fadE23, Probable acyl-CoA dehydrogenase FadE23 in Mycobacterium tuberculosis

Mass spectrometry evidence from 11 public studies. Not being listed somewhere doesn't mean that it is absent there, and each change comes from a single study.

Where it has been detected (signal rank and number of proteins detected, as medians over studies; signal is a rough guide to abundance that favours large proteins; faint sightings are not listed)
* cultured cells; no. 300 of 2100 (10 studies, middle half 170 to 350)

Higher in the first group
* DETA/NO (20 h) vs untreated — Mycobacterium tuberculosis H37Rv cultured in Middlebrook 7H9 broth — 2.3× (n=3)
* zinc-limited vs zinc-replete medium — Mycobacterium tuberculosis H37Rv cultures in Sauton's medium — 4.1× (n=3)
* corramycin (0.125x MIC, 5 d) vs DMSO — Mycobacterium tuberculosis H37Ra cells grown in 7H9 medium with OADC — 1.6× (n=4)
* streptomycin and telaprevir vs streptomycin alone — culture supernatant of Mycobacterium tuberculosis — 1.5× (n=3)

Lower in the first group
* acid stress pH 4.5 vs pH 6.5 — culture filtrate of Mycobacterium tuberculosis clinical isolate S169 cultures — 1.5× (n=3)